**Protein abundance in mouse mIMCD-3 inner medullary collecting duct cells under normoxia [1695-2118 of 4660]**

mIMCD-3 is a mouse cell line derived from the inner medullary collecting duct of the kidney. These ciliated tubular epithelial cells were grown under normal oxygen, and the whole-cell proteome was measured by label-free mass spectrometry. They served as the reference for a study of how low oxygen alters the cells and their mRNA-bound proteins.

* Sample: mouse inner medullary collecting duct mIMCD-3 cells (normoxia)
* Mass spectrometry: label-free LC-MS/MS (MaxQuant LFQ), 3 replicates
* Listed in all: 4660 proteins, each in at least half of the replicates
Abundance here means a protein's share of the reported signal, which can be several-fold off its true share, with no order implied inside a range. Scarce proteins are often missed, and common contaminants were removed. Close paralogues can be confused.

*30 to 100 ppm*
* Aaas Aladin [P58742]
* Abcc1 Multidrug resistance-associated protein 1 [O35379]
* Acadsb Short/branched chain specific acyl-CoA dehydrogenase, mitochondrial [Q9DBL1]
* Acbd3 Golgi resident protein GCP60 [Q8BMP6]
* Acsf3 Malonate--CoA ligase ACSF3, mitochondrial [Q3URE1]
* Acsl4 Long-chain-fatty-acid--CoA ligase 4 [Q9QUJ7]
* Acsl5 Long-chain-fatty-acid--CoA ligase 5 [Q8JZR0]
* Add3 Gamma-adducin [Q9QYB5]
* Adh7 All-trans-retinol dehydrogenase [NAD(+)] ADH7 [Q64437]
* Adrm1 Proteasomal ubiquitin receptor ADRM1 [Q9JKV1]
* Afap1 Actin filament-associated protein 1 [Q80YS6]
* Ago2 Protein argonaute-2 [Q8CJG0]
* Agrn Agrin [A2ASQ1]
* Ahnak2 [F7DBB3]
* Akap9 A-kinase anchor protein 9 [Q70FJ1]
* Aldh4a1 Delta-1-pyrroline-5-carboxylate dehydrogenase, mitochondrial [Q8CHT0]
* Aldh6a1 Methylmalonate-semialdehyde/malonate-semialdehyde dehydrogenase [acylating], mitochondrial [Q9EQ20]
* Aldh7a1 Alpha-aminoadipic semialdehyde dehydrogenase [Q9DBF1]
* Ampd2 AMP deaminase 2 [Q9DBT5]
* Anapc1 Anaphase-promoting complex subunit 1 [P53995]
* Anapc7 Anaphase-promoting complex subunit 7 [Q9WVM3]
* Ankhd1 Ankyrin repeat and KH domain containing 1 [E9Q1M6]
* Anxa11 Annexin A11 [P97384]
* Ap3d1 AP-3 complex subunit delta-1 [O54774]
* Apeh Acylamino-acid-releasing enzyme [Q8R146]
* Arf6 ADP-ribosylation factor 6 [P62331]
* Arfgap1 ADP-ribosylation factor GTPase-activating protein 1 [Q9EPJ9]
* Arfgap2 ADP-ribosylation factor GTPase-activating protein 2 [Q99K28]
* Arhgef7 Rho guanine nucleotide exchange factor 7 [Q9ES28]
* Arpc5 Actin-related protein 2/3 complex subunit 5 [Q9CPW4]
* Arpc5l Actin-related protein 2/3 complex subunit 5-like protein [Q9D898]
* Ash2l Set1/Ash2 histone methyltransferase complex subunit ASH2 [Q91X20]
* Asl Argininosuccinate lyase [Q91YI0]
* Aspscr1 Tether containing UBX domain for GLUT4 [Q8VBT9]
* Atp1b3 Sodium/potassium-transporting ATPase subunit beta-3 [P97370]
* Atp5me ATP synthase F(0) complex subunit e, mitochondrial [Q06185]
* Bcap31 B-cell receptor-associated protein 31 [Q61335]
* Bcat2 Branched-chain-amino-acid aminotransferase, mitochondrial [O35855]
* Birc6 Dual E2 ubiquitin-conjugating enzyme/E3 ubiquitin-protein ligase BIRC6 [O88738]
* Blvra Biliverdin reductase A [Q9CY64]
* Btaf1 B-TFIID TATA-box binding protein associated factor 1 [E9QAE3]
* Calm3/Calm2/Calm1 Calmodulin-3 [P0DP28]
* Cand2 Cullin-associated NEDD8-dissociated protein 2 [Q6ZQ73]
* Carhsp1 Calcium-regulated heat stable protein 1 [Q9CR86]
* Carm1 Histone-arginine methyltransferase CARM1 [Q9WVG6]
* Ccdc124 Coiled-coil domain-containing protein 124 [Q9D8X2]
* Ccdc22 Coiled-coil domain-containing protein 22 [Q9JIG7]
* Ccna2 Cyclin-A2 [P51943]
* Ccnt1 Cyclin-T1 [Q9QWV9]
* Cd44 CD44 antigen [P15379]
* Cdc40 Pre-mRNA-processing factor 17 [Q9DC48]
* Cdc42ep1 Cdc42 effector protein 1 [Q91W92]
* Cdh1 Cadherin-1 [P09803]
* Cenpe Centromere-associated protein E [Q6RT24]
* Cenpv Centromere protein V [Q9CXS4]
* Chchd5 Coiled-coil-helix-coiled-coil-helix domain-containing protein 5 [Q9CQP3]
* Chtf18 Chromosome transmission fidelity protein 18 homolog [Q8BIW9]
* Cirbp Cold-inducible RNA-binding protein [P60824]
* Cisd2 CDGSH iron-sulfur domain-containing protein 2 [Q9CQB5]
* Cisd3 CDGSH iron-sulfur domain-containing protein 3, mitochondrial [B1AR13]
* Clasp1 CLIP-associating protein 1 [E9Q6L0]
* Clpp ATP-dependent Clp protease proteolytic subunit, mitochondrial [O88696]
* Clpx ATP-dependent clpX-like chaperone, mitochondrial [Q9JHS4]
* Comt Catechol O-methyltransferase [O88587]
* Cops5 COP9 signalosome complex subunit 5 [O35864]
* Cox17 Cytochrome c oxidase copper chaperone [P56394]
* Cpt2 Carnitine O-palmitoyltransferase 2, mitochondrial [P52825]
* Creld2 Protein disulfide isomerase Creld2 [Q9CYA0]
* Crybg1 Crystallin beta-gamma domain containing 1 [E9PVP1]
* Csnk1a1 Casein kinase I isoform alpha [Q8BK63]
* Ctbp1 C-terminal-binding protein 1 [O88712]
* Ctr9 RNA polymerase-associated protein CTR9 homolog [Q62018]
* Cul2 Cullin-2 [Q9D4H8]
* Cul4a Cullin-4A [Q3TCH7]
* Cwc22 Pre-mRNA-splicing factor CWC22 homolog [Q8C5N3]
* Cwc27 Spliceosome-associated protein CWC27 homolog [Q3TKY6]
* Cwf19l1 CWF19-like protein 1 [Q8CI33]
* Cyb5a Cytochrome b5 [P56395]
* Cyb5r1 NADH-cytochrome b5 reductase 1 [Q9DB73]
* Cyrib CYFIP-related Rac1 interactor B [Q921M7]
* Dcaf13 DDB1- and CUL4-associated factor 13 [Q6PAC3]
* Dcaf8 DDB1- and CUL4-associated factor 8 [Q8N7N5]
* Ddx41 Probable ATP-dependent RNA helicase DDX41 [Q91VN6]
* Ddx47 Probable ATP-dependent RNA helicase DDX47 [Q9CWX9]
* Ddx51 ATP-dependent RNA helicase DDX51 [Q6P9R1]
* Ddx52 Probable ATP-dependent RNA helicase DDX52 [Q8K301]
* Degs1 Sphingolipid delta(4)-desaturase DES1 [O09005]
* Dhx30 ATP-dependent RNA helicase DHX30 [Q99PU8]
* Dhx38 Pre-mRNA-splicing factor ATP-dependent RNA helicase PRP16 [Q80X98]
* Diaph1 Protein diaphanous homolog 1 [O08808]
* Dimt1 Dimethyladenosine transferase [Q9D0D4]
* Dnajb1 DnaJ homolog subfamily B member 1 [Q9QYJ3]
* Dnajc11 DnaJ homolog subfamily C member 11 [Q5U458]
* Dnajc9 DnaJ homolog subfamily C member 9 [Q91WN1]
* Dpf2 Zinc finger protein ubi-d4 [Q61103]
* Dus3l tRNA-dihydrouridine(47) synthase [NAD(P)(+)]-like [Q91XI1]
* Dusp3 Dual specificity protein phosphatase 3 [Q9D7X3]
* Ebna1bp2 Probable rRNA-processing protein EBP2 [Q9D903]
* Eefsec Selenocysteine-specific elongation factor [Q9JHW4]
* Ehmt1 Histone-lysine N-methyltransferase EHMT1 [Q5DW34]
* Ehmt2 Histone-lysine N-methyltransferase EHMT2 [Q9Z148]
* Eif1a Eukaryotic translation initiation factor 1A [Q60872]
* Eif2ak2 Interferon-induced, double-stranded RNA-activated protein kinase [Q03963]
* Eif2b2 Translation initiation factor eIF2B subunit beta [Q99LD9]
* Eif2b3 Translation initiation factor eIF2B subunit gamma [B1AUN2]
* Eif2b5 Translation initiation factor eIF2B subunit epsilon [Q8CHW4]
* Elp2 Elongator complex protein 2 [Q91WG4]
* Emc2 ER membrane protein complex subunit 2 [Q9CRD2]
* Emc8 ER membrane protein complex subunit 8 [O70378]
* Eml2 Echinoderm microtubule-associated protein-like 2 [Q7TNG5]
* Eny2 Transcription and mRNA export factor ENY2 [Q9JIX0]
* Ep400 E1A-binding protein p400 [Q8CHI8]
* Eps15l1 Epidermal growth factor receptor substrate 15-like 1 [Q60902]
* Eps8l2 Epidermal growth factor receptor kinase substrate 8-like protein 2 [Q99K30]
* Erp29 Endoplasmic reticulum resident protein 29 [P57759]
* Esf1 ESF1 homolog [Q3V1V3]
* Exosc1 Exosome complex component CSL4 [Q9DAA6]
* Exosc3 Exosome complex component RRP40 [Q7TQK4]
* Exosc4 Exosome complex component RRP41 [Q921I9]
* Exosc8 Exosome complex component RRP43 [Q9D753]
* Exosc9 Exosome complex component RRP45 [Q9JHI7]
* Fads1 Acyl-CoA (8-3)-desaturase [Q920L1]
* Farp1 FERM, ARHGEF and pleckstrin domain-containing protein 1 [F8VPU2]
* Fhl3 Four and a half LIM domains protein 3 [Q9R059]
* Fkbp5 Peptidyl-prolyl cis-trans isomerase FKBP5 [Q64378]
* Flot1 Flotillin-1 [O08917]
* Flot2 Flotillin-2 [Q60634]
* Gbf1 Golgi-specific brefeldin A-resistance guanine nucleotide exchange factor 1 [Q6DFZ1]
* Gfpt1 Glutamine--fructose-6-phosphate aminotransferase [isomerizing] 1 [P47856]
* Gga1 ADP-ribosylation factor-binding protein GGA1 [Q8R0H9]
* Glo1 Lactoylglutathione lyase [Q9CPU0]
* Glrx3 Glutaredoxin-3 [Q9CQM9]
* Glrx5 Glutaredoxin-related protein 5, mitochondrial [Q80Y14]
* Gm21992 RNA-binding protein 14 [F7BGR7]
* Gmds GDP-mannose 4,6 dehydratase [Q8K0C9]
* Gmfb Glia maturation factor beta [Q9CQI3]
* Gnai3 Guanine nucleotide-binding protein G(i) subunit alpha-3 [Q9DC51]
* Gnaq Guanine nucleotide-binding protein G(q) subunit alpha [P21279]
* Gng12 Guanine nucleotide-binding protein G(I)/G(S)/G(O) subunit gamma-12 [Q9DAS9]
* Golga1 Golgin subfamily A member 1 [Q9CW79]
* Golga5 Golgin subfamily A member 5 [Q9QYE6]
* Gorasp2 Golgi reassembly-stacking protein 2 [Q99JX3]
* Gosr1 Golgi SNAP receptor complex member 1 [O88630]
* Gtf2b Transcription initiation factor IIB [P62915]
* Gtf3c1 General transcription factor 3C polypeptide 1 [Q8K284]
* Gtf3c2 General transcription factor 3C polypeptide 2 [Q8BL74]
* Gtf3c4 General transcription factor 3C polypeptide 4 [Q8BMQ2]
* H1f10 H1 histone family, member X [Q80ZM5]
* H2-D1/H2-L H-2 class I histocompatibility antigen, D-B alpha chain [P01899]
* H2bu2/H2bc26 H2B.U histone 2 [Q9D2U9]
* Hat1 Histone acetyltransferase type B catalytic subunit [Q8BY71]
* Hdac2 Histone deacetylase 2 [P70288]
* Hdgfl2 Hepatoma-derived growth factor-related protein 2 [Q3UMU9]
* Helz2 3'-5' exoribonuclease HELZ2 [E9QAM5]
* Hint2 Adenosine 5'-monophosphoramidase HINT2 [Q9D0S9]
* Hip1r Huntingtin-interacting protein 1-related protein [Q9JKY5]
* Hmgcs1 Hydroxymethylglutaryl-CoA synthase, cytoplasmic [Q8JZK9]
* Htatsf1 17S U2 SnRNP complex component HTATSF1 [Q8BGC0]
* Hypk Huntingtin-interacting protein K [Q9CR41]
* Idi1 Isopentenyl-diphosphate Delta-isomerase 1 [P58044]
* Igf2bp3 Insulin-like growth factor 2 mRNA-binding protein 3 [Q9CPN8]
* Ints1 Integrator complex subunit 1 [Q6P4S8]
* Irgm1 Interferon-gamma-inducible GTPase Ifggd3 protein [J7NUP1]
* Isy1 Pre-mRNA-splicing factor ISY1 homolog [Q69ZQ2]
* Itga1 Integrin alpha-1 [Q3V3R4]
* Kat7 Histone acetyltransferase KAT7 [Q5SVQ0]
* Kdm1a Lysine-specific histone demethylase 1A [Q6ZQ88]
* Kdm3b Lysine-specific demethylase 3B [Q6ZPY7]
* Kif2a Kinesin-like protein KIF2A [P28740]
* Kpna3 Importin subunit alpha-4 [O35344]
* Kpna6 Importin subunit alpha-7 [O35345]
* Las1l Ribosomal biogenesis protein LAS1L [A2BE28]
* Lemd3 Inner nuclear membrane protein Man1 [Q9WU40]
* Lgmn Legumain [O89017]
* Lin7c Protein lin-7 homolog C [O88952]
* Lrba Lipopolysaccharide-responsive and beige-like anchor protein [Q9ESE1]
* Lsm12 Protein LSM12 [Q9D0R8]
* Lsm2 U6 snRNA-associated Sm-like protein LSm2 [O35900]
* Macf1 Actin cross-linking family 7 [F7ACR9]
* Mak16 Protein MAK16 homolog [Q8BGS0]
* Maoa Amine oxidase [flavin-containing] A [Q64133]
* Map1s Microtubule-associated protein 1S [Q8C052]
* Map2k2 Dual specificity mitogen-activated protein kinase kinase 2 [Q63932]
* Map4k5 Mitogen-activated protein kinase kinase kinase kinase 5 [Q8BPM2]
* Mapk3 Mitogen-activated protein kinase 3 [Q63844]
* Marcks Myristoylated alanine-rich C-kinase substrate [P26645]
* Mavs Mitochondrial antiviral-signaling protein [Q8VCF0]
* Mcam Cell surface glycoprotein MUC18 [Q8R2Y2]
* Mcat Malonyl-CoA-acyl carrier protein transacylase, mitochondrial [Q8R3F5]
* Me1 NADP-dependent malic enzyme [P06801]
* Mecr Enoyl-[acyl-carrier-protein] reductase, mitochondrial [Q9DCS3]
* Micos13 MICOS complex subunit MIC13 [Q8R404]
* Mlec Malectin [Q6ZQI3]
* Mob4 MOB-like protein phocein [Q6PEB6]
* Mrpl1 Large ribosomal subunit protein uL1m [Q99N96]
* Mrpl13 Large ribosomal subunit protein uL13m [Q9D1P0]
* Mrpl2 Large ribosomal subunit protein uL2m [Q9D773]
* Mrpl24 Large ribosomal subunit protein uL24m [Q9CQ06]
* Mrpl27 Large ribosomal subunit protein bL27m [Q99N92]
* Mrpl38 Large ribosomal subunit protein mL38 [Q8K2M0]
* Mrpl40 Large ribosomal subunit protein mL40 [Q9Z2Q5]
* Mrpl43 Large ribosomal subunit protein mL43 [Q99N89]
* Mrpl53 Large ribosomal subunit protein mL53 [Q9D1H8]
* Mrps16 Small ribosomal subunit protein bS16m [Q9CPX7]
* Mrps18b Small ribosomal subunit protein mS40 [Q99N84]
* Mrps2 Small ribosomal subunit protein uS2m [Q924T2]
* Mrps22 Small ribosomal subunit protein mS22 [Q9CXW2]
* Mrps5 Small ribosomal subunit protein uS5m [Q99N87]
* Mrps9 Small ribosomal subunit protein uS9m [Q9D7N3]
* Mrrf Ribosome-recycling factor, mitochondrial [Q9D6S7]
* Msi2 RNA-binding protein Musashi homolog 2 [Q920Q6]
* Mtpn Myotrophin [P62774]
* Myo1d Unconventional myosin-Id [Q5SYD0]
* Myo6 Unconventional myosin-VI [Q64331]
* Naa11 N-alpha-acetyltransferase 11 [Q3UX61]
* Nae1 NEDD8-activating enzyme E1 regulatory subunit [Q8VBW6]
* Naga Alpha-N-acetylgalactosaminidase [Q9QWR8]
* Nampt Nicotinamide phosphoribosyltransferase [Q99KQ4]
* Naxd ATP-dependent (S)-NAD(P)H-hydrate dehydratase [Q9CZ42]
* Ncbp3 Nuclear cap-binding protein subunit 3 [Q8BZR9]
* Nckap1 Nck-associated protein 1 [P28660]
* Ncln BOS complex subunit NCLN [Q8VCM8]
* Ndufa2 NADH dehydrogenase [ubiquinone] 1 alpha subcomplex subunit 2 [Q9CQ75]
* Ndufa6 NADH dehydrogenase [ubiquinone] 1 alpha subcomplex subunit 6 [Q9CQZ5]
* Ndufaf2 NADH dehydrogenase [ubiquinone] 1 alpha subcomplex assembly factor 2 [Q59J78]
* Ndufb10 NADH dehydrogenase [ubiquinone] 1 beta subcomplex subunit 10 [Q9DCS9]
* Ndufs3 NADH dehydrogenase [ubiquinone] iron-sulfur protein 3, mitochondrial [Q9DCT2]
* Ndufs5 NADH dehydrogenase [ubiquinone] iron-sulfur protein 5 [Q99LY9]
* Ndufv2 NADH dehydrogenase [ubiquinone] flavoprotein 2, mitochondrial [Q9D6J6]
* Ndufv3 NADH:ubiquinone oxidoreductase core subunit V3 [Q3U422]
* Nelfe Negative elongation factor E [P19426]
* Nfic Nuclear factor 1 C-type [P70255]
* Nfkb1 Nuclear factor NF-kappa-B p105 subunit [P25799]
* Nherf2 Na(+)/H(+) exchange regulatory cofactor NHE-RF2 [Q9JHL1]
* Nhlrc2 NHL repeat-containing protein 2 [Q8BZW8]
* Niban2 Protein Niban 2 [Q8R1F1]
* Nif3l1 NIF3-like protein 1 [Q9EQ80]
* Nmd3 60S ribosomal export protein NMD3 [Q99L48]
* Noc2l NOC2 like nucleolar associated transcriptional repressor [J3QK52]
* Noc4l Nucleolar complex protein 4 homolog [Q8BHY2]
* Nol10 Nucleolar protein 10 [Q5RJG1]
* Nol11 Nucleolar protein 11 [Q8BJW5]
* Nop9 Nucleolar protein 9 [Q8BMC4]
* Nudcd1 NudC domain-containing protein 1 [Q6PIP5]
* Nudcd2 NudC domain-containing protein 2 [Q9CQ48]
* Nup62 Nuclear pore glycoprotein p62 [Q63850]
* Nusap1 Nucleolar and spindle-associated protein 1 [Q9ERH4]
* Os9 Protein OS-9 [Q8K2C7]
* Osbpl3 Oxysterol-binding protein-related protein 3 [Q9DBS9]
* Osbpl9 Oxysterol-binding protein-related protein 9 [A2A8Z1]
* Paf1 RNA polymerase II-associated factor 1 homolog [Q8K2T8]
* Pals2 Protein PALS2 [Q9JLB0]
* Parn Poly(A)-specific ribonuclease PARN [Q8VDG3]
* Pax8 Paired box protein Pax-8 [Q00288]
* Pcca Propionyl-CoA carboxylase alpha chain, mitochondrial [Q91ZA3]
* Pdia5 Protein disulfide-isomerase A5 [Q921X9]
* Pfkm ATP-dependent 6-phosphofructokinase, muscle type [P47857]
* Phf6 PHD finger protein 6 [Q9D4J7]
* Pkn2 Serine/threonine-protein kinase N2 [Q8BWW9]
* Pkp2 Plakophilin-2 [Q9CQ73]
* Plcd3 1-phosphatidylinositol 4,5-bisphosphate phosphodiesterase delta-3 [Q8K2J0]
* Plod1 Procollagen-lysine,2-oxoglutarate 5-dioxygenase 1 [Q9R0E2]
* Pls3 Plastin-3 [Q99K51]
* Pold2 DNA polymerase delta subunit 2 [O35654]
* Pole DNA polymerase epsilon catalytic subunit A [Q9WVF7]
* Pole3 DNA polymerase epsilon subunit 3 [Q9JKP7]
* Polr1c DNA-directed RNA polymerases I and III subunit RPAC1 [P52432]
* Polr2i DNA-directed RNA polymerase II subunit RPB9 [P60898]
* Pom121 Nuclear envelope pore membrane protein POM 121 [Q8K3Z9]
* Pon3 Serum paraoxonase/lactonase 3 [Q62087]
* Ppig Peptidyl-prolyl cis-trans isomerase G [A2AR02]
* Ppih Peptidyl-prolyl cis-trans isomerase H [Q9D868]
* Ppl Periplakin [Q9R269]
* Ppp1cc Serine/threonine-protein phosphatase PP1-gamma catalytic subunit [P63087]
* Ppp2r1b Serine/threonine-protein phosphatase 2A 65 kDa regulatory subunit A beta isoform [Q7TNP2]
* Ppp4c Serine/threonine-protein phosphatase 4 catalytic subunit [P97470]
* Ppp5c Serine/threonine-protein phosphatase 5 [Q60676]
* Pqbp1 Polyglutamine-binding protein 1 [Q91VJ5]
* Preb Guanine nucleotide-exchange factor SEC12 [Q9WUQ2]
* Prkaca cAMP-dependent protein kinase catalytic subunit alpha [P05132]
* Prkra Interferon-inducible double-stranded RNA-dependent protein kinase activator A [Q9WTX2]
* Prodh Proline dehydrogenase 1, mitochondrial [Q9WU79]
* Prpsap1 Phosphoribosyl pyrophosphate synthase-associated protein 1 [Q9D0M1]
* Psmg1 Proteasome assembly chaperone 1 [Q9JK23]
* Ptcd3 Small ribosomal subunit protein mS39 [Q14C51]
* Ptgfrn Prostaglandin F2 receptor negative regulator [Q9WV91]
* Ptpn12 Tyrosine-protein phosphatase non-receptor type 12 [P35831]
* Ptprk Receptor-type tyrosine-protein phosphatase kappa [P35822]
* Pum1 Pumilio homolog 1 [Q80U78]
* Pum2 Pumilio homolog 2 [Q80U58]
* Pwp2 Periodic tryptophan protein 2 homolog [Q8BU03]
* Rab18 Ras-related protein Rab-18 [P35293]
* Rab21 Ras-related protein Rab-21 [P35282]
* Rab35 Ras-related protein Rab-35 [Q6PHN9]
* Racgap1 Rac GTPase-activating protein 1 [Q9WVM1]
* Rad18 E3 ubiquitin-protein ligase RAD18 [Q9QXK2]
* Rai1 Retinoic acid-induced protein 1 [Q61818]
* Rbbp5 Retinoblastoma-binding protein 5 [Q8BX09]
* Rbbp6 E3 ubiquitin-protein ligase RBBP6 [P97868]
* Rbms2 RNA-binding motif, single-stranded-interacting protein 2 [Q8VC70]
* Rbpj Recombining binding protein suppressor of hairless [P31266]
* Rcc1l RCC1-like G exchanging factor-like protein [Q9CYF5]
* Rcn2 Reticulocalbin-2 [Q8BP92]
* Rela Transcription factor p65 [Q04207]
* Rhog Rho-related GTP-binding protein RhoG [P84096]
* Rida 2-iminobutanoate/2-iminopropanoate deaminase [P52760]
* Rnaset2b/Rnaset2a Ribonuclease T2-B [C0HKG6]
* Rnf40 E3 ubiquitin-protein ligase BRE1B [Q3U319]
* Rnpep Aminopeptidase B [Q8VCT3]
* RO60 RNA-binding protein Ro60 [O08848]
* Rpa3 Replication protein A 14 kDa subunit [Q9CQ71]
* RtcA RNA 3'-terminal phosphate cyclase [Q9D7H3]
* Sacs Sacsin [Q9JLC8]
* Safb2 Scaffold attachment factor B2 [Q80YR5]
* Sar1a Small COPII coat GTPase SAR1A [P36536]
* Scamp3 Secretory carrier-associated membrane protein 3 [O35609]
* Scly Selenocysteine lyase [Q9JLI6]
* Scp2 Sterol carrier protein 2 [P32020]
* Scrn2 Secernin-2 [Q8VCA8]
* Sec24b SEC24 homolog B, COPII coat complex component [Q80ZX0]
* Sec61a1 Protein transport protein Sec61 subunit alpha isoform 1 [P61620]
* Senp3 Sentrin-specific protease 3 [Q9EP97]
* Septin1 Septin-1 [P42209]
* Septin8 Septin-8 [Q8CHH9]
* Sh3glb1 Endophilin-B1 [Q9JK48]
* Shtn1 Shootin-1 [Q8K2Q9]
* Sin3a Paired amphipathic helix protein Sin3a [Q60520]
* Slc12a2 Solute carrier family 12 member 2 [P55012]
* Slc25a10 Mitochondrial dicarboxylate carrier [Q9QZD8]
* Slc38a2 Sodium-coupled neutral amino acid symporter 2 [Q8CFE6]
* Slc4a1ap Solute carrier family 4 (anion exchanger), member 1, adaptor protein [E9Q585]
* Smap Small acidic protein [Q9R0P4]
* Smarcb1 SWI/SNF-related matrix-associated actin-dependent regulator of chromatin subfamily B member 1 [Q9Z0H3]
* Smc6 Structural maintenance of chromosomes protein 6 [Q924W5]
* Smndc1 Survival of motor neuron-related-splicing factor 30 [Q8BGT7]
* Smpd4 Sphingomyelin phosphodiesterase 4 [Q6ZPR5]
* Snap23 Synaptosomal-associated protein 23 [O09044]
* Snrpb2 U2 small nuclear ribonucleoprotein B'' [Q9CQI7]
* Snrpg Small nuclear ribonucleoprotein G [P62309]
* Sntb2 Beta-2-syntrophin [Q61235]
* Snx1 Sorting nexin-1 [Q9WV80]
* Snx5 Sorting nexin-5 [Q9D8U8]
* Sorbs2 Sorbin and SH3 domain containing 2 [D3Z080]
* Spcs2 Signal peptidase complex subunit 2 [Q9CYN2]
* Sqor Sulfide:quinone oxidoreductase, mitochondrial [Q9R112]
* Srbd1 S1 RNA-binding domain-containing protein 1 [Q497V5]
* Sri Sorcin [Q6P069]
* Srp19 Signal recognition particle 19 kDa protein [Q9D7A6]
* Srpk1 SRSF protein kinase 1 [O70551]
* Srpra Signal recognition particle receptor subunit alpha [Q9DBG7]
* Ssr4 Translocon-associated protein subunit delta [Q62186]
* Stag2 Cohesin subunit SA-2 [O35638]
* Strbp Spermatid perinuclear RNA-binding protein [Q91WM1]
* Stt3a Dolichyl-diphosphooligosaccharide--protein glycosyltransferase subunit STT3A [P46978]
* Stx5 Syntaxin-5 [Q8K1E0]
* Sub1 Activated RNA polymerase II transcriptional coactivator p15 [P11031]
* Sumf2 Inactive C-alpha-formylglycine-generating enzyme 2 [Q8BPG6]
* Supt4h1b/Supt4h1a Transcription elongation factor SPT4-B [Q9Z199]
* Tbc1d15 TBC1 domain family member 15 [Q9CXF4]
* Tbl1x F-box-like/WD repeat-containing protein TBL1X [Q9QXE7]
* Tbl2 Transducin beta-like protein 2 [Q9R099]
* Tdrkh Tudor and KH domain-containing protein [Q80VL1]
* Thoc1 THO complex subunit 1 [Q8R3N6]
* Thoc3 THO complex subunit 3 [Q8VE80]
* Thoc6 THO complex subunit 6 homolog [Q5U4D9]
* Timeless Protein timeless homolog [Q9R1X4]
* Timm10 Mitochondrial import inner membrane translocase subunit Tim10 [P62073]
* Timm8b Mitochondrial import inner membrane translocase subunit Tim8 B [P62077]
* Tiprl TIP41-like protein [Q8BH58]
* Tmed7 Transmembrane emp24 domain-containing protein 7 [E9Q7G1]
* Tmed9 Transmembrane emp24 domain-containing protein 9 [Q99KF1]
* Tmem132c Transmembrane protein 132C [Q8CEF9]
* Tmem209 Transmembrane protein 209 [Q8BRG8]
* Tmem43 Transmembrane protein 43 [Q9DBS1]
* Tmtc3 Protein O-mannosyl-transferase TMTC3 [Q8BRH0]
* Tmx1 Thioredoxin-related transmembrane protein 1 [Q8VBT0]
* Tmx3 Protein disulfide-isomerase TMX3 [Q8BXZ1]
* Tpd52l2 Tumor protein D54 [Q9CYZ2]
* Triap1 TP53-regulated inhibitor of apoptosis 1 [Q9D8Z2]
* Trim56 E3 ubiquitin-protein ligase TRIM56 [Q80VI1]
* Trmt2a tRNA (uracil-5-)-methyltransferase homolog A [Q8BNV1]
* Tst Thiosulfate sulfurtransferase [P52196]
* Tuba1c Tubulin alpha-1C chain [P68373]
* Tubg1/Tubg2 Tubulin gamma-1 chain [P83887]
* Txnrd2 Thioredoxin reductase 2, mitochondrial [Q9JLT4]
* Tyms Thymidylate synthase [P07607]
* Ube2d2/Ube2d3/Ube2d1/… Ubiquitin-conjugating enzyme E2 D2 [P62838]
* Ube2k Ubiquitin-conjugating enzyme E2 K [P61087]
* Ube2l3 Ubiquitin-conjugating enzyme E2 L3 [P68037]
* Ube2m NEDD8-conjugating enzyme Ubc12 [P61082]
* Uchl1 Ubiquitin carboxyl-terminal hydrolase isozyme L1 [Q9R0P9]
* Uhrf2 E3 ubiquitin-protein ligase UHRF2 [Q7TMI3]
* Upf2 Regulator of nonsense transcripts 2 [A2AT37]
* Usp10 Ubiquitin carboxyl-terminal hydrolase 10 [P52479]
* Utp14a U3 small nucleolar RNA-associated protein 14 homolog A [Q640M1]
* Utp15 U3 small nucleolar RNA-associated protein 15 homolog [Q8C7V3]
* Utp4 U3 small nucleolar RNA-associated protein 4 homolog [Q8R2N2]
* Vamp3 Vesicle-associated membrane protein 3 [P63024]
* Vasp Vasodilator-stimulated phosphoprotein [P70460]
* Vps11 Vacuolar protein sorting-associated protein 11 homolog [Q91W86]
* Vps4b Vacuolar protein sorting-associated protein 4B [P46467]
* Wapl Wings apart-like protein homolog [Q65Z40]
* Washc2 WASH complex subunit 2 [Q6PGL7]
* Wdr18 WD repeat-containing protein 18 [Q4VBE8]
* Wdr26 WD repeat-containing protein 26 [Q8C6G8]
* Wdr33 pre-mRNA 3' end processing protein WDR33 [Q8K4P0]
* Wdr70 WD repeat-containing protein 70 [Q3TWF6]
* Wdr75 WD repeat-containing protein 75 [Q3U821]
* Wdr82 WD repeat-containing protein 82 [Q8BFQ4]
* Wiz Protein Wiz [O88286]
* Wrnip1 ATPase WRNIP1 [Q91XU0]
* Wtap Pre-mRNA-splicing regulator WTAP [Q9ER69]
* Xpnpep3 Xaa-Pro aminopeptidase 3 [B7ZMP1]
* Xrcc5 X-ray repair cross-complementing protein 5 [P27641]
* Yars2 Tyrosine--tRNA ligase, mitochondrial [Q8BYL4]
* Yes1 Tyrosine-protein kinase Yes [Q04736]
* Yy1 Transcriptional repressor protein YY1 [Q00899]
* Zc2hc1a Zinc finger C2HC domain-containing protein 1A [Q8BJH1]
* Zc3h4 Zinc finger CCCH domain-containing protein 4 [Q6ZPZ3]
* Zc3hc1 Zinc finger C3HC-type protein 1 [Q80YV2]
* Zfp185 Zinc finger protein 185 [G5E8W8]
* Znf22 Zinc finger protein 22 [Q9ERU3]
* Znf622 Cytoplasmic 60S subunit biogenesis factor ZNF622 [Q91VY9]
* Znf638 Zinc finger protein 638 [Q61464]